PE 16:1_20:5

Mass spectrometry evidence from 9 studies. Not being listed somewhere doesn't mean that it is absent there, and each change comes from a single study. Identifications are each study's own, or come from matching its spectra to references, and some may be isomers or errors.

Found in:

liver (Mus musculus) [3 studies]
Angus cells (Canis lupus familiaris) [1 study]
Bliley cells (Canis lupus familiaris) [1 study]
CMT12 cells (Canis lupus familiaris) [1 study]
CMT27 cells (Canis lupus familiaris) [1 study]
DH82 cells (Canis lupus familiaris) [1 study]
Den-HSA cells (Canis lupus familiaris) [1 study]
Kinsey cells (Canis lupus familiaris) [1 study]
OS24 cells (Canis lupus familiaris) [1 study]
OSA8 cells (Canis lupus familiaris) [1 study]
PARKS cells (Canis lupus familiaris) [1 study]
Tyler1 cells (Canis lupus familiaris) [1 study]
Tyler2 cells (Canis lupus familiaris) [1 study]
skeletal muscle (Danio rerio) [1 study]
HEK293 cells (Homo sapiens) [1 study]
MIA PaCa-2 cells (Homo sapiens) [1 study]
Hep3B cells (Homo sapiens) [1 study]
RCC4 cells (Homo sapiens) [1 study]
brown adipose tissue (Mus musculus) [1 study]
optic tectum (Xenopus laevis) [1 study]

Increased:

brown adipose tissue of 8-10 week old male C57BL/6J mice; Fads2 knockout vs wild type: 3.6× (n=3)
liver of 8-10 week old male C57BL/6J mice; Fads2 knockout vs wild type: 2.4× (n=3)

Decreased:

human Hep3B cells expressing wild-type PNPLA3; oleic acid (24 h) vs basal medium, in wild-type PNPLA3 cells: 6.6× (n=12)
human Hep3B cells expressing PNPLA3(I148M); oleic acid (24 h) vs basal medium, in PNPLA3(I148M) cells: 11× (n=12)